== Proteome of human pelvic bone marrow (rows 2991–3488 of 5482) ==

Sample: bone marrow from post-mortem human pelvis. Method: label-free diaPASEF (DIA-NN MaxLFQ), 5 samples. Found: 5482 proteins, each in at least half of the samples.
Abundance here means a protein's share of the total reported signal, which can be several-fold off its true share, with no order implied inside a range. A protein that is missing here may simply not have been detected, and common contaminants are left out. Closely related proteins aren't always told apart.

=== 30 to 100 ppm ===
A0A0G2JRQ6 (Ig-like domain-containing protein); AACS [Q86V21]; AARS2 [Q5JTZ9]; AARSD1 [Q9BTE6]; ABCA7 [Q8IZY2]; ABCA8 [O94911]; ABCF3 [Q9NUQ8]; ABHD12 [Q8N2K0]; ABI1 [Q8IZP0]; ACAA1 [P09110]; ACOT8 [O14734]; ACOX1 [Q15067]; ACOX3 [O15254]; ACY1 [Q03154]; ADD3 [Q9UEY8]; AGFG1 [P52594]; AGPAT2 [O15120]; AIFM2 [Q9BRQ8]; AKR1C2 [P52895]; ALMS1 [Q8TCU4]; ANKRD13A [Q8IZ07]; APBB1IP [Q7Z5R6]; APOBEC3F [Q8IUX4]; APOL2 [Q9BQE5]; APPL1 [Q9UKG1]; ARF6 [P62330]; ARFGAP2 [Q8N6H7].
ARHGAP30 [Q7Z6I6]; ARHGEF7 [Q14155]; ARID1A [O14497]; ARIH1 [Q9Y4X5]; ARL1 [P40616]; ARL6IP1 [Q15041]; ARMC8 [Q8IUR7]; ARMT1 [Q9H993]; ARPC1A [Q92747]; ARPC5L [Q9BPX5]; ARRB1 [P49407]; ASCC3 [Q8N3C0]; ASF1A [Q9Y294]; ATG2A [Q2TAZ0]; ATP1B3 [P54709]; AURKB [Q96GD4]; AZGP1 [P25311]; BAX [Q07812]; BCAS2 [O75934]; BLM [P54132]; BLOC1S1 [P78537]; BNIP2 [Q12982]; BNIP3L [O60238]; BORCS7 [Q96B45]; BST2 [Q10589]; BTK [Q06187]; BUD31 [P41223].
CAB39L/CAB39 [Q9H9S4]; CAPN5 [O15484]; CAPRIN1 [Q14444]; CARD19 [Q96LW7]; CARD8 [Q9Y2G2]; CARS2 [Q9HA77]; CASP7 [P55210]; CASQ1 [P31415]; CBL [P22681]; CCDC15 [Q0P6D6]; CD14 [P08571]; CD47 [Q08722]; CDC34 [P49427]; CDC73 [Q6P1J9]; CDK2 [P24941]; CDK4 [P11802]; CDK5RAP3 [Q96JB5]; CEACAM1 [P13688]; CEP43 [O95684]; CGGBP1 [Q9UFW8]; CHMP3 [Q9Y3E7]; CHUK [O15111]; CIB1 [Q99828]; CIRBP [Q14011]; CISD1 [Q9NZ45]; CKB [P12277]; CLGN [O14967].
CLPTM1L [Q96KA5]; CLTB [P09497]; CNOT10 [Q9H9A5]; CNOT11 [Q9UKZ1]; CNOT9 [Q92600]; CNTRL [Q7Z7A1]; COG5 [Q9UP83]; COG8 [Q96MW5]; COL4A1 [P02462]; COMMD1 [Q8N668]; COMMD5 [Q9GZQ3]; COPG2 [Q9UBF2]; COPS7A [Q9UBW8]; CPN2 [P22792]; CPPED1 [Q9BRF8]; CRLF3 [Q8IUI8]; CRYZL1 [O95825]; CSRP1 [P21291]; CST7 [O76096]; CTHRC1 [Q96CG8]; CTR9 [Q6PD62]; CTSE [P14091]; CTSW [P56202]; CUL2 [Q13617]; CUTA [O60888]; CUTC [Q9NTM9]; CYBC1 [Q9BQA9].
CYP2U1 [Q7Z449]; CYSTM1 [Q9H1C7]; CZIB [Q9NWV4]; DAPK1 [P53355]; DAZAP1 [Q96EP5]; DBT [P11182]; DCAF8 [Q5TAQ9]; DDX41 [Q9UJV9]; DDX47 [Q9H0S4]; DENND1C [Q8IV53]; DENND2D [Q9H6A0]; DENR [O43583]; DGUOK [Q16854]; DHCR7 [Q9UBM7]; DHX30 [Q7L2E3]; DMXL1 [Q9Y485]; DNAJC2 [Q99543]; DNAJC5 [Q9H3Z4]; DOCK11 [Q5JSL3]; DPAGT1 [Q9H3H5]; DPH1 [Q9BZG8]; DPT [Q07507]; DR1 [Q01658]; DSTN [P60981]; DTX3L [Q8TDB6]; DZIP3 [Q86Y13]; EARS2 [Q5JPH6].
EBP [Q15125]; EFCAB5 [A4FU69]; EHMT2 [Q96KQ7]; EIF2B5 [Q13144]; EIPR1 [Q53HC9]; EML4 [Q9HC35]; ENGASE [Q8NFI3]; EXOC7 [Q9UPT5]; EXOC8 [Q8IYI6]; EXOSC3 [Q9NQT5]; EXOSC6 [Q5RKV6]; F9 [P00740]; FAM107B [Q9H098]; FAR1 [Q8WVX9]; FBLN1 [P23142]; FHL3 [Q13643]; FIBP [O43427]; FKBP15 [Q5T1M5]; FMR1 [Q06787]; FOXK1 [P85037]; FTO [Q9C0B1]; GABPA [Q06546]; GAK [O14976]; GALNS [P34059]; GALNT11 [Q8NCW6]; GAR1 [Q9NY12]; GBP5 [Q96PP8].
GCC1 [Q96CN9]; GCFC2 [P16383]; GDAP2 [Q9NXN4]; GFM1 [Q96RP9]; GLE1 [Q53GS7]; GLG1 [Q92896]; GLIPR2 [Q9H4G4]; GMFB [P60983]; GMPR [P36959]; GOLGA4 [Q13439]; GOLPH3L [Q9H4A5]; GORASP2 [Q9H8Y8]; GPKOW [Q92917]; GPX3 [P22352]; GTF2E2 [P29084]; GTF2H1 [P32780]; HACD3 [Q9P035]; HAUS4 [Q9H6D7]; HCCS [P53701]; HDAC1 [Q13547]; HDAC2 [Q92769]; HDAC4 [P56524]; HDGFL2 [Q7Z4V5]; HEBP2 [Q9Y5Z4]; HEXIM1 [O94992]; HGH1 [Q9BTY7]; HIF1AN [Q9NWT6].
HLA-DOA [P06340]; HMGCL [P35914]; HPF1 [Q9NWY4]; HSCB [Q8IWL3]; HSD17B8 [Q92506]; HTATIP2 [Q9BUP3]; HYAL3 [O43820]; IDH3G [P51553]; IFIT5 [Q13325]; IGF2BP2 [Q9Y6M1]; IGHG3 [P01860]; IGKV3D-15 [A0A087WSY6]; IK [Q13123]; INPP4A [Q96PE3]; INTS13 [Q9NVM9]; INTS3 [Q68E01]; INTS5 [Q6P9B9]; IPO11 [Q9UI26]; IPO4 [Q8TEX9]; IQSEC1 [Q6DN90]; IRAK3 [Q9Y616]; ISOC1 [Q96CN7]; ITPR1 [Q14643]; JCHAIN [P01591]; KAT5 [Q92993]; KCMF1 [Q9P0J7]; KIF11 [P52732].
KIF1B [O60333]; KIF5C/KIF5B [O60282]; KRI1 [Q8N9T8]; LACTB2 [Q53H82]; LAMA4 [Q16363]; LAMA5 [O15230]; LAMB2 [P55268]; LAMTOR4 [Q0VGL1]; LARP1 [Q6PKG0]; LEMD2 [Q8NC56]; LIMA1 [Q9UHB6]; LRRC25 [Q8N386]; LSM1 [O15116]; LUC7L3 [O95232]; LYAR [Q9NX58]; LYST [Q99698]; LZIC [Q8WZA0]; MAEA [Q7L5Y9]; MAN2C1 [Q9NTJ4]; MAP1S [Q66K74]; MAP2K7 [O14733]; MAPK7 [Q13164]; MARK2 [Q7KZI7]; MBOAT7 [Q96N66]; MEAK7 [Q6P9B6]; MED17 [Q9NVC6]; MEPCE [Q7L2J0].
MGAT2 [Q10469]; MOB2 [Q70IA6]; MOB3A [Q96BX8]; MOSPD2 [Q8NHP6]; MRPL13 [Q9BYD1]; MRPL15 [Q9P015]; MRPL16 [Q9NX20]; MRPL27 [Q9P0M9]; MRPL41 [Q8IXM3]; MRPL58 [Q14197]; MRPS16 [Q9Y3D3]; MRPS18A [Q9NVS2]; MRPS23 [Q9Y3D9]; MRPS25 [P82663]; MRPS31 [Q92665]; MRPS9 [P82933]; MSR1 [P21757]; MTAP [Q13126]; MTCH1 [Q9NZJ7]; MYDGF [Q969H8]; MYH1 [P12882]; MYH3/MYH1/MYH7/… [P11055]; MYH6 [P13533]; MYH7B/MYH3/MYH1/… [A7E2Y1]; MYL2 [P10916]; NAA16/NAA15 [Q6N069]; NAAA [Q02083].
NADK [O95544]; NADK2 [Q4G0N4]; NAGA [P17050]; NAIP [Q13075]; NAXD [Q8IW45]; NBAS [A2RRP1]; NBEAL2 [Q6ZNJ1]; NCOR1 [O75376]; NCSTN [Q92542]; NDOR1 [Q9UHB4]; NDUFA4 [O00483]; NDUFAF3 [Q9BU61]; NDUFS7 [O75251]; NEDD4 [P46934]; NEDD8 [Q15843]; NEK9 [Q8TD19]; NFIA [Q12857]; NFKBIE [O00221]; NIPBL [Q6KC79]; NIPSNAP1 [Q9BPW8]; NLN [Q9BYT8]; NOL11 [Q9H8H0]; NOP2 [P46087]; NQO2 [P16083]; NSDHL [Q15738]; NUDT4 [Q9NZJ9]; NXF1 [Q9UBU9].
ODF2 [Q5BJF6]; OSBPL9 [Q96SU4]; P4HA1 [P13674]; PARP12 [Q9H0J9]; PARP14 [Q460N5]; PARS2 [Q7L3T8]; PARVA [Q9NVD7]; PAXBP1 [Q9Y5B6]; PBDC1 [Q9BVG4]; PCBD2 [Q9H0N5]; PCCA [P05165]; PDHX [O00330]; PDK1 [Q15118]; PDPR [Q8NCN5]; PDS5B [Q9NTI5]; PEAK3 [Q6ZS72]; PEX19 [P40855]; PFN3 [P60673]; PGAM5 [Q96HS1]; PGGT1B [P53609]; PHF6 [Q8IWS0]; PHKB [Q93100]; PI4K2A [Q9BTU6]; PITPNM1 [O00562]; PLEKHF2 [Q9H8W4]; PLPBP [O94903]; PLSCR1 [O15162].
PMM2 [O15305]; PMPCB [O75439]; POFUT1 [Q9H488]; POGLUT1 [Q8NBL1]; POLD2 [P49005]; POLR1C [O15160]; POP1 [Q99575]; POTEI/POTEKP [P0CG38]; PPM1F [P49593]; PPP1R12A [O14974]; PPP1R9B [Q96SB3]; PPP3R1 [P63098]; PPP6R3 [Q5H9R7]; PRKAR2A [P13861]; PRKRA [O75569]; PROS1 [P07225]; PRPF31 [Q8WWY3]; PRPSAP1 [Q14558]; PRSS57 [Q6UWY2]; PTGS1 [P23219]; PTPN1 [P18031]; PTPRB [P23467]; PYCR2 [Q96C36]; PYCR3 [Q53H96]; QKI [Q96PU8]; RAB3A [P20336]; RAB3GAP1 [Q15042].
RAB8B [Q92930]; RABGAP1 [Q9Y3P9]; RAE1 [P78406]; RALA [P11233]; RB1 [P06400]; RBCK1 [Q9BYM8]; REXO2 [Q9Y3B8]; RFC1 [P35251]; RFC2 [P35250]; RFT1 [Q96AA3]; RGCC [Q9H4X1]; RHOF [Q9HBH0]; RIC8B [Q9NVN3]; RILP [Q96NA2]; RIPK1 [Q13546]; RMI2 [Q96E14]; RNASEL [Q05823]; RNF114 [Q9Y508]; RPF2 [Q9H7B2]; RPP30 [P78346]; RPS15 [P62841]; RRM2 [P31350]; RRP1B [Q14684]; RRP9 [O43818]; RRS1 [Q15050]; RTN1 [Q16799]; RUNDC1 [Q96C34].
SARNP [P82979]; SARS2 [Q9NP81]; SART1 [O43290]; SEC16A [O15027]; SEC24A [O95486]; SEC24D [O94855]; SEPTIN1 [Q8WYJ6]; SERPINB8 [P50452]; SF3B6 [Q9Y3B4]; SFXN3 [Q9BWM7]; SKAP2 [O75563]; SKIC2 [Q15477]; SLC25A12 [O75746]; SLC25A13 [Q9UJS0]; SLC25A18/SLC25A22 [Q9H1K4]; SLC25A4 [P12235]; SLC27A1 [Q6PCB7]; SLTM [Q9NWH9]; SMAP1 [Q8IYB5]; SMARCB1 [Q12824]; SMARCE1 [Q969G3]; SNTB2 [Q13425]; SORBS1 [Q9BX66]; SORBS3 [O60504]; SOS1 [Q07889]; SOS2 [Q07890]; SPARC [P09486].
SPCS1 [Q9Y6A9]; SPG21 [Q9NZD8]; SPR [P35270]; SPRYD3 [Q8NCJ5]; SRBD1 [Q8N5C6]; SRC [P12931]; SRM [P19623]; SRP68 [Q9UHB9]; SSBP2/SSBP3 [P81877]; SSH3 [Q8TE77]; ST6GALNAC4 [Q9H4F1]; STAG1 [Q8WVM7]; STAT5B [P51692]; STX12 [Q86Y82]; STX6 [O43752]; STXBP3 [O00186]; SUCLG2 [Q96I99]; SUMO3 [P55854]; SUPT16H [Q9Y5B9]; SYMPK [Q92797]; SYNRG [Q9UMZ2]; TAF1 [P21675]; TAOK2 [Q9UL54]; TARS2 [Q9BW92]; TASOR [Q9UK61]; TBC1D22A [Q8WUA7]; TBC1D22B [Q9NU19].
TBC1D4 [O60343]; TBL1XR1 [Q9BZK7]; TBRG4 [Q969Z0]; TCP11L1 [Q9NUJ3]; TCP11L2 [Q8N4U5]; TELO2 [Q9Y4R8]; TESC [Q96BS2]; TGS1 [Q96RS0]; THAP11 [Q96EK4]; THEM6 [Q8WUY1]; THEMIS2 [Q5TEJ8]; THOP1 [P52888]; TIMM13 [Q9Y5L4]; TLR8 [Q9NR97]; TMA16 [Q96EY4]; TMEM126A [Q9H061]; TMEM214 [Q6NUQ4]; TMEM33 [P57088]; TMEM9 [Q9P0T7]; TMOD1 [P28289]; TNPO1 [Q92973]; TOMM20 [Q15388]; TOR1A [O14656]; TPST2 [O60704]; TRIM4 [Q9C037]; TRIP13 [Q15645]; TTC9C [Q8N5M4].
TUBB1 [Q9H4B7]; TWF2 [Q6IBS0]; TXNDC12 [O95881]; TXNDC17 [Q9BRA2]; UAP1 [Q16222]; UAP1L1 [Q3KQV9]; UBE4A [Q14139]; UBL3 [O95164]; UBLCP1 [Q8WVY7]; UCHL5 [Q9Y5K5]; UEVLD [Q8IX04]; UNC45A [Q9H3U1]; UPF3B [Q9BZI7]; UQCRH [P07919]; USP10 [Q14694]; USP24 [Q9UPU5]; USP25 [Q9UHP3]; USP32 [Q8NFA0]; UTP18 [Q9Y5J1]; UTP3 [Q9NQZ2]; UXT [Q9UBK9]; VEZF1 [Q14119]; VPS36 [Q86VN1]; VPS52 [Q8N1B4]; VTA1 [Q9NP79]; VWA8 [A3KMH1]; WDFY1 [Q8IWB7].
WDFY2 [Q96P53]; WDR17 [Q8IZU2]; WDR3 [Q9UNX4]; WDR45 [Q9Y484]; WDR55 [Q9H6Y2]; XRN1 [Q8IZH2]; YES1 [P07947]; YLPM1 [P49750]; YOD1 [Q5VVQ6]; ZNF24 [P17028]; ZSWIM9 [Q86XI8]; ZW10 [O43264].